# Free fatty acids in mouse NIH-3T3 fibroblasts after 48 h DMSO vehicle treatment

Mouse NIH-3T3 fibroblasts grown in serum-containing medium were exposed to DMSO vehicle for 48 hours, as the control for a panel of apoptosis-inducing drugs. Cell pellets were extracted with methanol and chloroform, and free (non-esterified) fatty acids were measured by targeted liquid chromatography–tandem mass spectrometry. Stearoyl-CoA desaturase 1 converts saturated fatty acids such as palmitic and stearic acid into monounsaturated ones such as 16:1 and 18:1, and its products are linked to protection against cell stress.

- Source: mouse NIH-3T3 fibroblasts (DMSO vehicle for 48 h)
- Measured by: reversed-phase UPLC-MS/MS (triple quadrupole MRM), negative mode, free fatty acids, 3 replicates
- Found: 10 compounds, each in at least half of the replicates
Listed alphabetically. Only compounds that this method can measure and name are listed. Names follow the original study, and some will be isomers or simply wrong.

- Docosahexaenoic acid
- Docosapentaenoic acid
- FA 16:1
- FA 18:1
- FA 18:2
- FA 20:4
- Lauric acid
- Myristic acid
- Palmitic acid
- Stearic acid

The panel is a small targeted set of free fatty acids, from lauric acid (12:0) to docosahexaenoic acid (22:6). It covers saturated, monounsaturated and polyunsaturated species, including the desaturase products 16:1 and 18:1 and the essential fatty acid linoleic acid (18:2). The rows are not ranked by amount.